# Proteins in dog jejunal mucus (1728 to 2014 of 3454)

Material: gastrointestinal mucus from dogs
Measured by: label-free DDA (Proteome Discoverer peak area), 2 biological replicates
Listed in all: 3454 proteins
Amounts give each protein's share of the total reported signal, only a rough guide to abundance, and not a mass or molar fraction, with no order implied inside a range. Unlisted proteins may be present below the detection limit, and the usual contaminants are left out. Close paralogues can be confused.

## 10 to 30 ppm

| gene name | description |
| --- | --- |
| A0A5F4C231 | Peroxiredoxin |
| A0A5F4CCL4 | Uncharacterized protein |
| A0A5F4CWK7 | Ig-like domain-containing protein |
| A0A5F4D5S2 | Uncharacterized protein |
| A0A5F4D9Q3 | Uncharacterized protein |
| A0A5F4DKR3 | Sm domain-containing protein |
| A1CF | APOBEC1 complementation factor |
| ABCF1 | ATP binding cassette subfamily F member 1 |
| ABHD3 | Abhydrolase domain containing 3 |
| ACIN1 | Apoptotic chromatin condensation inducer 1 |
| ACOT11 | Acyl-CoA thioesterase 11 |
| ACOT7 | Acyl-CoA thioesterase 7 |
| ACOX2 | Acyl-coenzyme A oxidase |
| ACTR10 | Actin related protein 10 |
| ADAP1 | ArfGAP with dual PH domains 1 |
| ADD1 | Adducin 1 |
| ANK3 | Ankyrin 3 |
| ANO6 | Anoctamin |
| AP3D1 | AP-3 complex subunit delta |
| APOOL | MICOS complex subunit |
| ARFGAP3 | ADP ribosylation factor GTPase activating protein 3 |
| ARFGEF2 | ADP ribosylation factor guanine nucleotide exchange factor 2 |
| ARG2 | Arginase |
| ARL1 | ADP ribosylation factor like GTPase 1 |
| ARMC10 | Armadillo repeat containing 10 |
| ATAD1 | ATPase family AAA domain containing 1 |
| ATP13A1 | Cation-transporting ATPase |
| ATP6V1C1 | V-type proton ATPase subunit C |
| ATP6V1D | ATPase H+ transporting V1 subunit D |
| ATP6V1F | V-type proton ATPase subunit F |
| ATP8B1 | Phospholipid-transporting ATPase |
| ATXN10 | Ataxin 10 |
| BAP1 | BRCA1 associated protein 1 |
| BAX | BCL2 associated X, apoptosis regulator |
| BCL2L13 | BCL2 like 13 |
| BDH1 | 3-hydroxybutyrate dehydrogenase 1 |
| BTF3L4 | Transcription factor BTF3 |
| BUB3 | BUB3 mitotic checkpoint protein |
| C17orf49 | Chromosome 17 open reading frame 49 |
| CAD | Carbamoyl-phosphate synthetase 2, aspartate transcarbamylase, and dihydroorotase |
| CARMIL1 | Capping protein regulator and myosin 1 linker 1 |
| CASK | Calcium/calmodulin dependent serine protein kinase |
| CASP3 | Caspase-3 |
| CAST | Calpastatin |
| CBX3 | Chromobox 3 |
| CD74 | CD74 molecule |
| CDC5L | Cell division cycle 5 like |
| CDK18 | Cyclin dependent kinase 18 |
| CDK5 | Cyclin dependent kinase 5 |
| CDK6 | Cyclin dependent kinase 6 |
| CES2 | Carboxylic ester hydrolase |
| CFH | Uncharacterized protein |
| CLDN4 | Claudin |
| CLIC6 | Chloride intracellular channel protein |
| CLU | Clusterin |
| CNPY4 | Canopy FGF signaling regulator 4 |
| COL17A1 | Collagen type XVII alpha 1 chain |
| COPS8 | CSN8_PSD8_EIF3K domain-containing protein |
| COQ5 | 2-methoxy-6-polyprenyl-1,4-benzoquinol methylase, mitochondrial |
| CORO1C | Coronin |
| CORO7 | Coronin |
| CP | Ceruloplasmin |
| CPOX | Coproporphyrinogen oxidase |
| CREB3L3 | cAMP responsive element binding protein 3 like 3 |
| CSK | Tyrosine-protein kinase |
| CSTF2 | Cleavage stimulation factor subunit 2 |
| CTPS2 | CTP synthase |
| CUL1 | Cullin 1 |
| CUL4B | Cullin 4B |
| DBT | Dihydrolipoamide acetyltransferase component of pyruvate dehydrogenase complex |
| DCTN4 | Dynactin subunit 4 |
| DDC | Dopa decarboxylase |
| DDX19A | DEAD-box helicase 19A |
| DENR | Density-regulated protein |
| DGKA | Diacylglycerol kinase |
| DHX29 | ATP-dependent RNA helicase DHX29 |
| DIAPH1 | Diaphanous related formin 1 |
| DNAJA3 | DnaJ heat shock protein family (Hsp40) member A3 |
| DNAJC13 | DnaJ heat shock protein family (Hsp40) member C13 |
| DYNC1I2 | Dynein cytoplasmic 1 intermediate chain 2 |
| E2R267 | Uncharacterized protein |
| EDC4 | Enhancer of mRNA decapping 4 |
| EFL1 | Elongation factor like GTPase 1 |
| EHD4 | EH domain containing 4 |
| EI24 | EI24 autophagy associated transmembrane protein |
| ELMO2 | Engulfment and cell motility 2 |
| EMC1 | ER membrane protein complex subunit 1 |
| EMC2 | ER membrane protein complex subunit 2 |
| EXOC3L4 | Exocyst complex component 3 like 4 |
| EXOSC6 | Exosome component 6 |
| FAM114A1 | Family with sequence similarity 114 member A1 |
| FAM234A | Family with sequence similarity 234 member A |
| FAM83H | Family with sequence similarity 83 member H |
| FAM91A1 | Family with sequence similarity 91 member A1 |
| FGG | Fibrinogen gamma chain |
| FGR | Tyrosine-protein kinase |
| FKBP5 | Peptidylprolyl isomerase |
| FLII | FLII actin remodeling protein |
| FNTA | Farnesyltransferase, CAAX box, alpha |
| FTH1 | Ferritin |
| FUNDC2 | FUN14 domain containing 2 |
| GAK | Cyclin G associated kinase |
| GALNT6 | Polypeptide N-acetylgalactosaminyltransferase |
| GALT | Galactose-1-phosphate uridylyltransferase |
| GAR1 | H/ACA ribonucleoprotein complex subunit |
| GBA | Glucosylceramidase |
| GBE1 | 1,4-alpha-glucan branching enzyme 1 |
| GCAT | Glycine C-acetyltransferase |
| GCN1 | GCN1 activator of EIF2AK4 |
| GMPS | Uncharacterized protein |
| GOLGB1 | Golgin B1 |
| GPX2 | Glutathione peroxidase |
| GRB2 | Growth factor receptor bound protein 2 |
| GSDME | Gasdermin E |
| HCK | Tyrosine-protein kinase |
| HM13 | Histocompatibility minor 13 |
| HOOK2 | Hook microtubule tethering protein 2 |
| HRAS | Uncharacterized protein |
| HRG | Histidine rich glycoprotein |
| IGF2BP2 | Insulin like growth factor 2 mRNA binding protein 2 |
| IST1 | IST1 factor associated with ESCRT-III |
| ITGAV | Integrin subunit alpha V |
| ITGB5 | Integrin beta |
| IVD | Isovaleryl-CoA dehydrogenase |
| KIF1C | Kinesin family member 1C |
| KIF5C | Kinesin family member 5C |
| KPNA3 | Importin subunit alpha |
| KTN1 | Kinectin 1 |
| KYAT3 | Kynurenine aminotransferase 3 |
| LAMTOR1 | Late endosomal/lysosomal adaptor, MAPK and MTOR activator 1 |
| LIN7C | Lin-7 homolog C, crumbs cell polarity complex component |
| LNPK | Lunapark, ER junction formation factor |
| LOC100856005 | DH domain-containing protein |
| LOC477699 | Uncharacterized protein |
| LPIN2 | Lipin 2 |
| LPIN3 | Lipin 3 |
| LRRC47 | Leucine rich repeat containing 47 |
| LRRC7 | Leucine rich repeat containing 7 |
| LRRFIP2 | LRR binding FLII interacting protein 2 |
| LUZP1 | Leucine zipper protein 1 |
| LYN | Tyrosine-protein kinase |
| LYZ | Lysozyme |
| MAP2K1 | Mitogen-activated protein kinase kinase 1 |
| MAP4 | Microtubule-associated protein |
| MAPK13 | Mitogen-activated protein kinase |
| MAPK8 | Mitogen-activated protein kinase |
| MAPRE2 | Microtubule associated protein RP/EB family member 2 |
| MARCHF5 | Membrane associated ring-CH-type finger 5 |
| MARS1 | Methionyl-tRNA synthetase |
| MCEE | Methylmalonyl-CoA epimerase |
| MCM3 | DNA helicase |
| MEMO1 | Mediator of cell motility 1 |
| METAP2 | Methionine aminopeptidase 2 |
| METTL26 | Methyltransferase like 26 |
| METTL7A | Methyltransferase like 7A |
| METTL7B | Methyltransferase like 7B |
| MGST3 | Microsomal glutathione S-transferase 3 |
| MLYCD | Malonyl-CoA decarboxylase |
| MPI | Mannose-6-phosphate isomerase |
| MRPL44 | Mitochondrial ribosomal protein L44 |
| MRPL55 | Mitochondrial ribosomal protein L55 |
| MRPS15 | Mitochondrial ribosomal protein S15 |
| MRPS21 | Mitochondrial ribosomal protein S21 |
| MRPS22 | Uncharacterized protein |
| MRPS27 | Mitochondrial ribosomal protein S27 |
| MTA2 | Metastasis associated 1 family member 2 |
| MTARC2 | Mitochondrial amidoxime reducing component 2 |
| MTDH | Metadherin |
| MYADM | Uncharacterized protein |
| MYG1 | Chromosome 27 C12orf10 homolog |
| MYLK4 | Protein kinase domain-containing protein |
| NAA50 | N(alpha)-acetyltransferase 50, NatE catalytic subunit |
| NAALAD2 | N-acetylated alpha-linked acidic dipeptidase 2 |
| NDUFS4 | NADH dehydrogenase [ubiquinone] iron-sulfur protein 4, mitochondrial |
| NENF | Neudesin neurotrophic factor |
| NID1 | Nidogen 1 |
| NPLOC4 | NPL4 homolog, ubiquitin recognition factor |
| NRAS | Uncharacterized protein |
| NUP210 | Nucleoporin 210 |
| NXF1 | Nuclear RNA export factor 1 |
| OCIAD1 | OCIA domain containing 1 |
| P4HA1 | Prolyl 4-hydroxylase subunit alpha 1 |
| PBDC1 | Polysacc_synt_4 domain-containing protein |
| PBLD | Phenazine biosynthesis like protein domain containing |
| PCBD1 | Pterin-4 alpha-carbinolamine dehydratase 1 |
| PCYOX1 | Prenylcysteine oxidase 1 |
| PDZD3 | PDZ domain containing 3 |
| PEAK1 | Pseudopodium enriched atypical kinase 1 |
| PHLPP2 | AP-1 complex subunit gamma |
| PIGS | Phosphatidylinositol glycan anchor biosynthesis class S |
| PLAA | Phospholipase A2 activating protein |
| PNLIP | Triacylglycerol lipase |
| PNPO | Pyridoxamine 5'-phosphate oxidase |
| PNPT1 | Polyribonucleotide nucleotidyltransferase 1 |
| POFUT1 | Protein O-fucosyltransferase 1 |
| PPP2R2A | Serine/threonine-protein phosphatase 2A 55 kDa regulatory subunit B |
| PPP4C | Serine/threonine-protein phosphatase |
| PPP5C | Serine/threonine-protein phosphatase |
| PREB | Prolactin regulatory element binding |
| PRKAA1 | Non-specific serine/threonine protein kinase |
| PRKAG1 | Protein kinase AMP-activated non-catalytic subunit gamma 1 |
| PRMT5 | Protein arginine N-methyltransferase 5 |
| PRPF4B | Pre-mRNA processing factor 4B |
| PRPF6 | Pre-mRNA processing factor 6 |
| PSIP1 | PC4 and SFRS1 interacting protein 1 |
| PSMD8 | Proteasome 26S subunit, non-ATPase 8 |
| PTPA | Serine/threonine-protein phosphatase 2A activator |
| RAB17 | RAB17, member RAS oncogene family |
| RAB22A | Ras-related protein Rab-22A |
| RAB23 | RAB23, member RAS oncogene family |
| RABAC1 | PRA1 family protein |
| RANBP2 | RAN binding protein 2 |
| RAP1GDS1 | Rap1 GTPase-GDP dissociation stimulator 1 |
| RAP2B | RAP2B, member of RAS oncogene family |
| RAVER1 | Uncharacterized protein |
| RBM14 | RNA binding motif protein 14 |
| RCC2 | Regulator of chromosome condensation 2 |
| RCN2 | Reticulocalbin 2 |
| RGN | Regucalcin |
| RHOT1 | Mitochondrial Rho GTPase |
| RMDN3 | Regulator of microtubule dynamics 3 |
| RO60 | Ro60, Y RNA binding protein |
| RPL22L1 | Ribosomal protein L22 like 1 |
| SBDS | SBDS ribosome maturation factor |
| SCARB2 | Scavenger receptor class B member 2 |
| SCO1 | SCO cytochrome c oxidase assembly protein 1 |
| SDHC | Succinate dehydrogenase complex subunit C |
| SEC11A | Signal peptidase complex catalytic subunit SEC11 |
| SEC16B | Protein transport protein sec16 |
| SFTPD | Surfactant protein D |
| SFXN2 | Sidoreflexin |
| SLC25A12 | Solute carrier family 25 member 12 |
| SLC35A2 | Mitochondrial import inner membrane translocase subunit TIM17 |
| SLC45A2 | Solute carrier family 45 member 2 |
| SLC5A11 | Solute carrier family 5 member 11 |
| SLC5A8 | Solute carrier family 5 member 8 |
| SMAP1 | Small ArfGAP 1 |
| SMARCA2 | SWI/SNF related, matrix associated, actin dependent regulator of chromatin, subfamily a, member 2 |
| SMC1A | Structural maintenance of chromosomes protein |
| SNAP29 | Synaptosome associated protein 29 |
| SNX1 | Sorting nexin 1 |
| SPCS1 | Signal peptidase complex subunit 1 |
| SPTA1 | Spectrin alpha, erythrocytic 1 |
| SRSF4 | Serine and arginine rich splicing factor 4 |
| SRSF6 | Serine and arginine rich splicing factor 6 |
| SRSF9 | Serine and arginine rich splicing factor 9 |
| SSH3 | Slingshot protein phosphatase 3 |
| SSRP1 | FACT complex subunit SSRP1 |
| ST14 | Suppression of tumorigenicity 14 |
| STUB1 | STIP1 homology and U-box containing protein 1 |
| STX4 | Syntaxin 4 |
| STX8 | Syntaxin 8 |
| SUPT5H | Transcription elongation factor SPT5 |
| SUSD2 | Sushi domain containing 2 |
| SYAP1 | Synapse associated protein 1 |
| TBC1D2 | TBC1 domain family member 2 |
| TBC1D22A | TBC1 domain family member 22A |
| TBCD | Tubulin folding cofactor D |
| TCAF2 | Peptidase M60 domain-containing protein |
| THOC6 | THO complex 6 |
| TMC5 | Transmembrane channel-like protein |
| TMEM41B | Transmembrane protein 41B |
| TMEM65 | Transmembrane protein 65 |
| TMX3 | Thioredoxin related transmembrane protein 3 |
| TNPO2 | Transportin 2 |
| TPD52L2 | TPD52 like 2 |
| TRAM1 | Translocating chain-associated membrane protein 1 |
| TRAPPC3 | Trafficking protein particle complex subunit |
| TRPV4 | GLTP domain-containing protein |
| TSPAN15 | Tetraspanin |
| TXNDC12 | Thioredoxin domain containing 12 |
| UBA2 | SUMO-activating enzyme subunit 2 |
| UBA6 | Ubiquitin like modifier activating enzyme 6 |
| UFL1 | UFM1 specific ligase 1 |
| UQCC2 | Ubiquinol-cytochrome c reductase complex assembly factor 2 |
| USP10 | Ubiquitin carboxyl-terminal hydrolase |
| USP15 | Ubiquitin carboxyl-terminal hydrolase |
| VCPIP1 | Valosin containing protein interacting protein 1 |
| VTA1 | Vesicle trafficking 1 |
| WBP2 | WW domain binding protein 2 |
| XPO7 | Exportin 7 |
| XRCC6 | X-ray repair cross complementing 6 |
| XRN2 | 5'-3' exoribonuclease |
| ZC3H18 | Zinc finger CCCH-type containing 18 |
| ZC3HAV1 | Zinc finger CCCH-type containing, antiviral 1 |
| ZMPSTE24 | CAAX prenyl protease |
| ZW10 | Zw10 kinetochore protein |